# mutM (Formamidopyrimidine-DNA glycosylase), Pseudomonas aeruginosa

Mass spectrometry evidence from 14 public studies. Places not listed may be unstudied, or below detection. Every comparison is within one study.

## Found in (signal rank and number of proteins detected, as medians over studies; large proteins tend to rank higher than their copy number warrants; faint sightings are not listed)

cultured cells (Pseudomonas aeruginosa with Pseudomonas phage WCHPA-P1)  #1100 of 3400 (1 study)
cultured cells  #1500 of 2800 (13 studies, middle half 1400 to 1800)
cultured cells (Pseudomonas aeruginosa with Pseudomonas phage phiKZ)  #1800 of 3300 (1 study)

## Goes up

Pseudomonas aeruginosa cultured in LB medium to early stationary phase; oxaborole-resistant mutant 11 vs wild type: 1.6x (n=4)

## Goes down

Pseudomonas aeruginosa PA14 cells grown in metal-replete chemically defined medium; 10 µM calprotectin vs untreated: 1.5x (n=5)